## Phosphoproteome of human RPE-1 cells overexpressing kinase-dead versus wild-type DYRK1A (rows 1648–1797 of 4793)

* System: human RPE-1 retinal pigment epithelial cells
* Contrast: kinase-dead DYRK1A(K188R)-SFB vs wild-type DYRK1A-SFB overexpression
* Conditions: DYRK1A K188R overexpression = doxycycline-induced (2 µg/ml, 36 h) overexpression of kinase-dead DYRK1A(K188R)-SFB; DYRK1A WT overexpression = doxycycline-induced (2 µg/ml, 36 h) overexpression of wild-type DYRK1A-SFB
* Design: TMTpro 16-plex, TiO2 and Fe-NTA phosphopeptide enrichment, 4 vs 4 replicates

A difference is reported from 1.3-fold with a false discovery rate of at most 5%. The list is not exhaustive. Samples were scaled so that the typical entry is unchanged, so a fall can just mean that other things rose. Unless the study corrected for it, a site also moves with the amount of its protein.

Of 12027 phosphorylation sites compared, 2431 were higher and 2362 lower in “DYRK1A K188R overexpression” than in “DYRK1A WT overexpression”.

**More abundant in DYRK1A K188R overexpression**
CAP-Gly domain-containing linker protein 2 (CLIP2 S294) [Q9UDT6]: 2.3-fold; E3 ubiquitin-protein ligase RAD18 (RAD18 S322) [Q9NS91]: 2.3-fold; Ubiquitin conjugation factor E4 B (UBE4B S23 and/or S31) [O95155]: 2.3-fold; Protein lin-54 homolog (LIN54 S264) [Q6MZP7]: 2.3-fold; UBX domain-containing protein 7 (UBXN7 S280) [O94888]: 2.2-fold; HAUS augmin-like complex subunit 6 (HAUS6 S805) [Q7Z4H7]: 2.2-fold; Interferon regulatory factor 2-binding protein 1 (IRF2BP1 S436) [Q8IU81]: 2.2-fold; Kinesin-like protein (KIF23 S301) [Q02241]: 2.2-fold; Zinc finger and BTB domain-containing protein 21 (ZBTB21 S714) [Q9ULJ3]: 2.2-fold; Transaldolase (TALDO1 S256) [P37837]: 2.2-fold; Heterochromatin protein 1-binding protein 3 (HP1BP3 S6) [X6RGJ2]: 2.2-fold; Leucine-rich repeat flightless-interacting protein 1 (LRRFIP1 S713) [Q32MZ4]: 2.2-fold; Probable ATP-dependent RNA helicase DDX5 (DDX5 S520) [P17844]: 2.2-fold; Protein lin-54 homolog (LIN54 S635) [Q6MZP7]: 2.2-fold.
Ubiquitin carboxyl-terminal hydrolase (USP36 S682) [Q9P275]: 2.2-fold; DNA excision repair protein ERCC-6-like (ERCC6L S1069) [Q2NKX8]: 2.2-fold; Peptidyl-prolyl cis-trans isomerase FKBP5 (FKBP5 S13) [Q13451]: 2.2-fold; E3 ubiquitin-protein ligase HUWE1 (HUWE1 T1927) [Q7Z6Z7]: 2.2-fold; Treacle protein (TCOF1 S381) [Q13428]: 2.2-fold; Proline-rich protein 11 (PRR11 S355) [Q96HE9]: 2.2-fold; Insulin-induced gene protein (INSIG2 S8) [A0A0C4DGZ4]: 2.2-fold; Filamin-C (FLNC S2181) [Q14315]: 2.2-fold; Neuroblast differentiation-associated protein AHNAK (AHNAK S3360) [Q09666]: 2.2-fold; Chromosome transmission fidelity protein 18 homolog (CHTF18 S871) [Q8WVB6]: 2.2-fold; TP53-binding protein 1 (TP53BP1 S862) [Q12888]: 2.2-fold; Centrosomal protein of 41 kDa (CEP41 S333) [Q9BYV8]: 2.2-fold; Eukaryotic initiation factor 4A-III (EIF4A3 T163) [P38919]: 2.2-fold; Nuclear factor 1 C-type (NFIC S273) [P08651]: 2.2-fold.
A0A1P0AZG4 S1096: 2.2-fold; DNA replication licensing factor MCM3 (MCM3 T713) [P25205]: 2.2-fold; Proliferation marker protein Ki-67 (MKI67 S308) [P46013]: 2.2-fold; Protein chibby homolog 1 (CBY1 S9) [Q9Y3M2]: 2.2-fold; Afadin- and alpha-actinin-binding protein (SSX2IP S536 and/or S540) [Q9Y2D8]: 2.2-fold; Heterogeneous nuclear ribonucleoprotein A1 (HNRNPA1 S192) [P09651]: 2.2-fold; Ankyrin repeat and LEM domain-containing protein 2 (ANKLE2 S259) [Q86XL3]: 2.2-fold; Telomerase protein component 1 (TEP1 S397) [Q99973]: 2.2-fold; Lamin-B1 (LMNB1 S23) [P20700]: 2.2-fold; Monocarboxylate transporter 2 (SLC16A7 S219) [O60669]: 2.2-fold; Rho GTPase-activating protein 23 (ARHGAP23 S437) [Q9P227]: 2.2-fold; E3 ubiquitin-protein ligase TRIP12 (TRIP12 S127) [Q14669]: 2.2-fold; Poly(U)-binding-splicing factor PUF60 (PUF60 S501) [A0A0J9YYL3]: 2.2-fold; Nestin (NES S1452) [P48681]: 2.2-fold.
Centrosomal protein POC5 (POC5 S109) [Q8NA72]: 2.2-fold; HAUS augmin-like complex subunit 6 (HAUS6 S906) [Q7Z4H7]: 2.2-fold; Nucleolar protein 58 (NOP58 S514) [Q9Y2X3]: 2.2-fold; 60S ribosomal protein L18 (RPL18 S130) [Q07020]: 2.2-fold; Lysine-rich nucleolar protein 1 (KNOP1 S42) [Q1ED39]: 2.2-fold; Zinc finger protein GLIS1 (GLIS1 S464) [Q8NBF1]: 2.2-fold; Monocarboxylate transporter 2 (SLC16A7 S218) [O60669]: 2.2-fold; B-cell CLL/lymphoma 9-like protein (BCL9L S88) [Q86UU0]: 2.2-fold; Membrane-bound glycerophospholipid O-acyltransferase 2 (MBOAT2 S483) [Q6ZWT7]: 2.2-fold; Uridine-cytidine kinase 1 (UCK1 T251) [Q9HA47]: 2.2-fold; Cordon-bleu protein-like 1 (COBLL1 S917) [Q53SF7]: 2.2-fold; Pre-mRNA-processing factor 40 homolog A (PRPF40A T373) [O75400]: 2.2-fold; Upstream stimulatory factor 1 (USF2 S222) [Q15853]: 2.2-fold; Zinc finger protein with KRAB and SCAN domains 5 (ZKSCAN5 S335) [Q9Y2L8]: 2.2-fold.
Microtubule-associated protein 1A (MAP1A S1762) [P78559]: 2.2-fold; Protein mono-ADP-ribosyltransferase PARP14 (PARP14 S33) [Q460N5]: 2.2-fold; EF-hand calcium-binding domain-containing protein 13 (EFCAB13 Y942) [Q8IY85]: 2.2-fold; RNA-binding motif protein, X chromosome (RBMX S316) [P38159]: 2.2-fold; Deoxycytidine kinase (DCK S11) [P27707]: 2.2-fold; TATA box-binding protein-associated factor RNA polymerase I subunit D (TAF1D S138) [Q9H5J8]: 2.2-fold; Fermitin family homolog 2 (FERMT2 S666) [Q96AC1]: 2.2-fold; Arf-GAP with GTPase, ANK repeat and PH domain-containing protein 1 (AGAP1 S422) [Q9UPQ3]: 2.2-fold; YTH domain-containing family protein 2 (YTHDF2 Y37) [Q9Y5A9]: 2.2-fold; GRB10-interacting GYF protein 2 (GIGYF2 S139) [Q6Y7W6]: 2.2-fold; Centrosomal protein of 131 kDa (CEP131 T522) [Q9UPN4]: 2.2-fold; DNA replication licensing factor MCM3 (MCM3 T674) [P25205]: 2.2-fold; [F-actin]-monooxygenase MICAL3 (MICAL3 S1704) [Q7RTP6]: 2.2-fold; SLIT-ROBO Rho GTPase-activating protein 2 (SRGAP2 S206) [O75044]: 2.2-fold.
Adhesion G-protein coupled receptor G6 (ADGRG6 T1147) [Q86SQ4]: 2.2-fold; Fanconi anemia group J protein (BRIP1 S1032) [Q9BX63]: 2.2-fold; SWI/SNF-related matrix-associated actin-dependent regulator of chromatin subfamily A containing DEAD/H box 1 (SMARCAD1 S79) [Q9H4L7]: 2.2-fold; Mitogen-activated protein kinase kinase kinase 20 (MAP3K20 S727) [Q9NYL2]: 2.2-fold; Transmembrane protein 245 (TMEM245 T36) [Q9H330]: 2.2-fold.

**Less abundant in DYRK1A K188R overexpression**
Phosphatidylinositol-3,5-bisphosphate 3-phosphatase MTMR4 (MTMR4 S8) [Q9NYA4]: 1.9-fold; Coiled-coil domain-containing protein 6 (CCDC6 S244) [Q16204]: 1.9-fold; GRIP1-associated protein 1 (GRIPAP1 S692) [Q4V328]: 1.9-fold; Arf-GAP with SH3 domain, ANK repeat and PH domain-containing protein 1 (ASAP1 S428) [Q9ULH1]: 1.9-fold; Vimentin (VIM S83) [P08670]: 1.9-fold; Solute carrier family 12 member 4 (SLC12A4 S104) [Q9UP95]: 1.9-fold; Serine/threonine-protein kinase 11-interacting protein (STK11IP S761) [Q8N1F8]: 1.9-fold; Integrin beta-1 (ITGB1 Y783) [P05556]: 1.9-fold; TP53-regulating kinase (TP53RK T8) [Q96S44]: 1.9-fold; Nuclear distribution protein nudE-like 1 (NDEL1 S198) [Q9GZM8]: 1.9-fold; Four and a half LIM domains protein 3 (FHL3 S2) [Q13643]: 1.9-fold; Heterogeneous nuclear ribonucleoprotein A1 (HNRNPA1 S2) [P09651]: 1.9-fold.
Kanadaptin (SLC4A1AP Y410) [Q9BWU0]: 1.9-fold; Leucine zipper protein 1 (LUZP1 T958) [Q86V48]: 1.9-fold; Bifunctional glutamate/proline--tRNA ligase (EPRS1 S747) [P07814]: 1.9-fold; Ubiquitin carboxyl-terminal hydrolase MINDY-2 (MINDY2 S62) [Q8NBR6]: 1.9-fold; Acetyltransferase component of pyruvate dehydrogenase complex (DLAT S100) [P10515]: 1.9-fold; Nuclear-interacting partner of ALK (ZC3HC1 S410) [Q86WB0]: 1.9-fold; Microtubule-associated protein 1B (MAP1B S1378) [P46821]: 1.9-fold; Protein NDRG1 (NDRG1 T346 and/or T350 and/or S352) [Q92597]: 1.9-fold; N-acetylneuraminate-9-phosphate synthase (NANS S275) [Q9NR45]: 1.9-fold; A-kinase anchor protein 13 (AKAP13 S2720) [Q12802]: 1.9-fold; Ribosomal L1 domain-containing protein 1 (RSL1D1 S361) [O76021]: 1.9-fold; Pleckstrin homology-like domain family B member 2 (PHLDB2 T574) [Q86SQ0]: 1.9-fold.
Probable E3 ubiquitin-protein ligase HECTD4 (HECTD4 T2080) [Q9Y4D8]: 1.9-fold; Rho GTPase-activating protein 22 (ARHGAP22 S441) [Q7Z5H3]: 1.9-fold; Transcription factor Gibbin (AHDC1 T99) [Q5TGY3]: 1.9-fold; Microtubule-associated protein 1B (MAP1B T1633) [P46821]: 1.9-fold; Translocon-associated protein subunit alpha (SSR1 S268) [P43307]: 1.9-fold; Rho guanine nucleotide exchange factor 12 (ARHGEF12 S637) [Q9NZN5]: 1.9-fold; Bridge-like lipid transfer protein family member 1 (BLTP1 T2605) [Q2LD37]: 1.9-fold; Acetyl-CoA carboxylase 1 (ACACA S25) [Q13085]: 1.9-fold; Protein FAM65A (FAM65A S1220) [A0A0A0MTL6]: 1.9-fold; Mediator of RNA polymerase II transcription subunit 10 (MED10 S135) [Q9BTT4]: 1.9-fold; Tyrosine-protein phosphatase non-receptor type 1 (PTPN1 S50) [P18031]: 1.9-fold; Baculoviral IAP repeat-containing protein 6 (BIRC6 S105) [Q9NR09]: 1.9-fold.
Cell cycle control protein 50A (TMEM30A T360) [Q9NV96]: 1.9-fold; Microtubule-associated protein 1A (MAP1A T2105) [P78559]: 1.9-fold; LIM domain only protein 7 (LMO7 S249) [Q8WWI1]: 1.9-fold; NUAK family SNF1-like kinase 1 (NUAK1 S455) [O60285]: 1.9-fold; Homeobox and leucine zipper protein Homez (HOMEZ T451) [Q8IX15]: 1.9-fold; Polyhomeotic-like protein 2 (PHC2 S751) [Q8IXK0]: 1.9-fold; Myosin light chain kinase, smooth muscle (MYLK S1759) [Q15746]: 1.9-fold; Integrin alpha-V (ITGAV T1048) [P06756]: 1.9-fold; Microtubule-actin cross-linking factor 1, isoforms 1/2/3/4/5 (MACF1 S3927) [Q9UPN3]: 1.9-fold; Segment polarity protein dishevelled homolog DVL-3 (DVL3 S125) [Q92997]: 1.9-fold; Spectrin beta chain, non-erythrocytic 1 (SPTBN1 S446) [Q01082]: 1.9-fold; Raftlin (RFTN1 S241) [Q14699]: 1.9-fold.
Myoferlin (MYOF S1233) [Q9NZM1]: 1.9-fold; Protein FAM83G (FAM83G S616) [A6ND36]: 1.9-fold; ADP-ribosylation factor GTPase-activating protein 1 (ARFGAP1 T189) [Q8N6T3]: 1.9-fold; Tensin-2 (TNS2 S931) [Q63HR2]: 1.9-fold; Proline-rich protein 5 (PRR5 S240) [P85299]: 1.9-fold; Chromosome alignment-maintaining phosphoprotein 1 (CHAMP1 S382) [Q96JM3]: 1.9-fold; Armadillo repeat-containing X-linked protein 2 (ARMCX2 S70) [Q7L311]: 1.9-fold; E1A-binding protein p400 (EP400 S315) [Q96L91]: 1.9-fold; Zinc finger protein 652 (ZNF652 S204) [Q9Y2D9]: 1.9-fold; Eukaryotic translation initiation factor 3 subunit J (EIF3J S11) [O75822]: 1.9-fold; Zinc finger transcription factor Trps1 (TRPS1 S1066) [Q9UHF7]: 1.9-fold; PDZ and LIM domain protein 5 (PDLIM5 S313) [Q96HC4]: 1.9-fold.
Transcription factor E2F8 (E2F8 S68) [A0AVK6]: 1.9-fold; Serine/threonine-protein phosphatase 2A 56 kDa regulatory subunit epsilon isoform (PPP2R5E S33) [Q16537]: 1.9-fold; RNA binding motif protein, X-linked-like-1 (RBMXL1 S351) [Q96E39]: 1.9-fold; Chromosome alignment-maintaining phosphoprotein 1 (CHAMP1 S376) [Q96JM3]: 1.9-fold; Echinoderm microtubule-associated protein-like 4 (EML4 S146) [Q9HC35]: 1.9-fold; LIM and calponin homology domains-containing protein 1 (LIMCH1 S681) [Q9UPQ0]: 1.9-fold; LIM domain only protein 7 (LMO7 S1597) [Q8WWI1]: 1.9-fold; Pleckstrin homology-like domain family B member 2 (PHLDB2 S489) [Q86SQ0]: 1.9-fold; Myosin light chain kinase, smooth muscle (MYLK S1760) [Q15746]: 1.9-fold; 60S ribosomal export protein NMD3 (NMD3 T470) [Q96D46]: 1.9-fold; E3 SUMO-protein ligase RanBP2 (RANBP2 T1146) [P49792]: 1.9-fold; Solute carrier family 23 member 2 (SLC23A2 S646) [Q9UGH3]: 1.9-fold.
Rho GTPase-activating protein 24 (ARHGAP24 S415) [Q8N264]: 1.9-fold; Rho guanine nucleotide exchange factor 17 (ARHGEF17 S764) [Q96PE2]: 1.9-fold; Synaptopodin (SYNPO S839) [Q8N3V7]: 1.9-fold.